# LOC100801562 (RRM domain-containing protein), Glycine max [A0A0R0GYR7]

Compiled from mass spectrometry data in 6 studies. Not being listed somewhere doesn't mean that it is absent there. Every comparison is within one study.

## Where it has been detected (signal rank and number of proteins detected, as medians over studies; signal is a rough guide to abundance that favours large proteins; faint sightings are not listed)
- leaf  rank 460 of 4500 (2 studies, 340 to 580)
- root  rank 710 of 5500 (1 study)
- alternative protein food  rank 840 of 4300 (1 study)
- radicle  rank 1100 of 3100 (1 study)
- seed  rank 2200 of 3500 (1 study)